Arabidopsis thaliana At3g09800 – Coatomer subunit zeta-2 [Q84LG4]

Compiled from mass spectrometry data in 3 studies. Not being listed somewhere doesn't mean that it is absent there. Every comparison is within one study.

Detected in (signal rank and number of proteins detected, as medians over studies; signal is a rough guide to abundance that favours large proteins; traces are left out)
- seedling [#3200 of 6800 (1 study)]
- cell suspension culture [#2900 of 4800 (1 study)]
- whole plant [#5800 of 10000 (1 study)]